Title: Cdk1, Cell division control protein 2-like, Cricetulus griseus

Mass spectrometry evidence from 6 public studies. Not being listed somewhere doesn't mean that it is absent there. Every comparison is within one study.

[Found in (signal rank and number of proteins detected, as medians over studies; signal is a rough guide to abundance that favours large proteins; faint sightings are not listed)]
* CHO-K1GS cells | #440 of 4700 (1 study)
* CHO-K1 cells | #430 of 3000 (5 studies, 320 to 650)
* CHO cells | #380 of 1100 (1 study)

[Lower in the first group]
* stationary phase (168 h) vs exponential growth phase (96 h), in non-antibody-producing CHO-K1GS cells grown in shake-flask culture: 2.1x (n=4)